== CAR 18:0 (entries 1 to 163 of 327) ==

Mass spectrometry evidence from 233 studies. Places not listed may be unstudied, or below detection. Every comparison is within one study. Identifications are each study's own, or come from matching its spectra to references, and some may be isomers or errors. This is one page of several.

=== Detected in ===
• blood plasma (Homo sapiens) — 33 studies
• blood serum (Homo sapiens) — 19 studies
• liver (Mus musculus) — 17 studies
• blood plasma (Mus musculus) — 15 studies
• blood serum (Mus musculus) — 12 studies
• heart (Mus musculus) — 9 studies
• feces (Homo sapiens) — 7 studies
• blood plasma (Rattus norvegicus) — 7 studies
• brain (Mus musculus) — 6 studies
• feces (Mus musculus) — 5 studies
• skeletal muscle (Mus musculus) — 5 studies
• cecal contents (Mus musculus) — 5 studies
• lung (Mus musculus) — 5 studies
• kidney (Mus musculus) — 4 studies
• cerebral cortex (Mus musculus) — 4 studies
• blood (Homo sapiens) — 3 studies
• left ventricle (Homo sapiens) — 3 studies
• soleus muscle (Mus musculus) — 3 studies
• hypothalamus (Mus musculus) — 3 studies
• blood serum (Rattus norvegicus) — 3 studies
• liver (Rattus norvegicus) — 3 studies
• feces (microbial community with Homo sapiens) — 3 studies
• skeletal muscle (Bos taurus) — 2 studies
• larva (Danio rerio) — 2 studies
• head (Drosophila melanogaster) — 2 studies
• breast cancer cell lines (Homo sapiens) — 2 studies
• kidney cancer cell lines (Homo sapiens) — 2 studies
• liver cancer cell lines (Homo sapiens) — 2 studies
• prostate cancer cell lines (Homo sapiens) — 2 studies
• urine (Homo sapiens) — 2 studies
• cerebrospinal fluid (Homo sapiens) — 2 studies
• ear skin (Mus musculus) — 2 studies
• small intestine (Mus musculus) — 2 studies
• bone marrow (Mus musculus) — 2 studies
• CD8 T cells (Mus musculus) — 2 studies
• basal ganglia (Mus musculus) — 2 studies
• cerebellum (Mus musculus) — 2 studies
• hippocampus (Mus musculus) — 2 studies
• medulla (Mus musculus) — 2 studies
• midbrain (Mus musculus) — 2 studies
• olfactory bulb (Mus musculus) — 2 studies
• pons (Mus musculus) — 2 studies
• thalamus (Mus musculus) — 2 studies
• colon contents (Mus musculus) — 2 studies
• bone marrow-derived macrophages (Mus musculus) — 2 studies
• right ventricle (Ovis aries) — 2 studies
• hippocampus (Rattus norvegicus) — 2 studies
• right ventricle (Rattus norvegicus) — 2 studies
• uterine flush (Bos taurus) — 1 study
• blood serum (Bos taurus) — 1 study
• embryo (Caenorhabditis elegans) — 1 study
• duodenum (Canis lupus familiaris) — 1 study
• ileum (Canis lupus familiaris) — 1 study
• MDCK cells (Canis lupus familiaris) — 1 study
• Den-HSA cells (Canis lupus familiaris) — 1 study
• skeletal muscle (Danio rerio) — 1 study
• embryo (Danio rerio) — 1 study
• autonomic ganglia cancer cell lines (Homo sapiens) — 1 study
• biliary tract cancer cell lines (Homo sapiens) — 1 study
• bone cancer cell lines (Homo sapiens) — 1 study
• central nervous system cancer cell lines (Homo sapiens) — 1 study
• endometrium cancer cell lines (Homo sapiens) — 1 study
• haematopoietic and lymphoid cancer cell lines (Homo sapiens) — 1 study
• large intestine cancer cell lines (Homo sapiens) — 1 study
• lung cancer cell lines (Homo sapiens) — 1 study
• esophagus cancer cell lines (Homo sapiens) — 1 study
• ovary cancer cell lines (Homo sapiens) — 1 study
• pancreas cancer cell lines (Homo sapiens) — 1 study
• pleura cancer cell lines (Homo sapiens) — 1 study
• skin cancer cell lines (Homo sapiens) — 1 study
• soft tissue cancer cell lines (Homo sapiens) — 1 study
• stomach cancer cell lines (Homo sapiens) — 1 study
• thyroid cancer cells (Homo sapiens) — 1 study
• upper aerodigestive tract cancer cell lines (Homo sapiens) — 1 study
• urinary tract cancer cells (Homo sapiens) — 1 study
• SKOV3IP1 cells (Homo sapiens) — 1 study
• glioma neurospheres (Homo sapiens) — 1 study
• GSC 8-11 cells (Homo sapiens) — 1 study
• skeletal muscle (Homo sapiens) — 1 study
• AML cell lines (Homo sapiens) — 1 study
• B-cell ALL cell lines (Homo sapiens) — 1 study
• B-cell lymphoma cell lines (Homo sapiens) — 1 study
• CML cell lines (Homo sapiens) — 1 study
• Ewing sarcoma cell lines (Homo sapiens) — 1 study
• T-cell ALL cell lines (Homo sapiens) — 1 study
• T-cell lymphoma cell lines (Homo sapiens) — 1 study
• bile duct cancer cell lines (Homo sapiens) — 1 study
• chondrosarcoma cell lines (Homo sapiens) — 1 study
• colorectal cancer cell lines (Homo sapiens) — 1 study
• endometrial cancer cell lines (Homo sapiens) — 1 study
• esophageal cancer cell lines (Homo sapiens) — 1 study
• giant cell tumor cells (Homo sapiens) — 1 study
• glioma cells (Homo sapiens) — 1 study
• other leukemia cell lines (Homo sapiens) — 1 study
• NSCLC cell lines (Homo sapiens) — 1 study
• small cell lung cancer cells (Homo sapiens) — 1 study
• Hodgkin lymphoma cell lines (Homo sapiens) — 1 study
• medulloblastoma cell lines (Homo sapiens) — 1 study
• melanoma cell lines (Homo sapiens) — 1 study
• mesothelioma cell lines (Homo sapiens) — 1 study
• multiple myeloma cells (Homo sapiens) — 1 study
• neuroblastoma cell lines (Homo sapiens) — 1 study
• osteosarcoma cell lines (Homo sapiens) — 1 study
• ovarian cancer cell lines (Homo sapiens) — 1 study
• pancreatic cancer cell lines (Homo sapiens) — 1 study
• skin fibroblasts (Homo sapiens) — 1 study
• blood serum (Homo sapiens with Plasmodium falciparum) — 1 study
• liver (Homo sapiens) — 1 study
• fibroblasts (Homo sapiens) — 1 study
• platelets (Homo sapiens) — 1 study
• subcutaneous adipose tissue (Homo sapiens) — 1 study
• visceral adipose tissue (Homo sapiens) — 1 study
• jejunum lumen (Homo sapiens) — 1 study
• melanoma xenograft tumor (Homo sapiens with Mus musculus) — 1 study
• 22Rv1 cells (Homo sapiens) — 1 study
• induced pluripotent stem cells (Homo sapiens) — 1 study
• pluripotent stem cells (Homo sapiens) — 1 study
• definitive endoderm (Homo sapiens) — 1 study
• anterior foregut endoderm (Homo sapiens) — 1 study
• lung progenitor cells (Homo sapiens) — 1 study
• HCT116 cells (Homo sapiens) — 1 study
• HK-2 cells (Homo sapiens) — 1 study
• 786-O cells (Homo sapiens) — 1 study
• 786-M1A cells (Homo sapiens) — 1 study
• 786-M2A cells (Homo sapiens) — 1 study
• bone (Homo sapiens) — 1 study
• intestinal lumen (Homo sapiens) — 1 study
• stool (Homo sapiens) — 1 study
• superior frontal grey matter (Homo sapiens) — 1 study
• superior frontal white matter (Homo sapiens) — 1 study
• superior parietal grey matter (Homo sapiens) — 1 study
• superior parietal white matter (Homo sapiens) — 1 study
• neutrophils (Homo sapiens) — 1 study
• thyroid (Homo sapiens) — 1 study
• fallopian tube epithelial cells (Homo sapiens) — 1 study
• ovarian cancer cells (Homo sapiens) — 1 study
• hippocampus (Homo sapiens) — 1 study
• HCT116 spheroids (Homo sapiens) — 1 study
• HT-29 spheroids (Homo sapiens) — 1 study
• U2OS cells (Homo sapiens) — 1 study
• BT-474 cells (Homo sapiens) — 1 study
• CAL-120 cells (Homo sapiens) — 1 study
• HCC1806 cells (Homo sapiens) — 1 study
• Hs 578T cells (Homo sapiens) — 1 study
• MCF7 cells (Homo sapiens) — 1 study
• MDA-MB-231 cells (Homo sapiens) — 1 study
• MDA-MB-468 cells (Homo sapiens) — 1 study
• SUM159PT cells (Homo sapiens) — 1 study
• lung tumor (Homo sapiens) — 1 study
• MIA PaCa-2 cells (Homo sapiens) — 1 study
• temporal cortex (Brodmann area 38) (Homo sapiens) — 1 study
• Hep3B cells (Homo sapiens) — 1 study
• HEK293T cells (Homo sapiens) — 1 study
• red blood cells (Homo sapiens) — 1 study
• dorsolateral prefrontal cortex (Homo sapiens) — 1 study
• clear cell renal cell carcinoma (Homo sapiens) — 1 study
• kidney (Homo sapiens) — 1 study
• MDS-L cells (Homo sapiens) — 1 study
• brain (Mesocricetus auratus) — 1 study
• juvenile whole animal (Metacarcinus magister) — 1 study
• adrenal gland (Mus musculus) — 1 study
• brown adipose tissue (Mus musculus) — 1 study
• eye (Mus musculus) — 1 study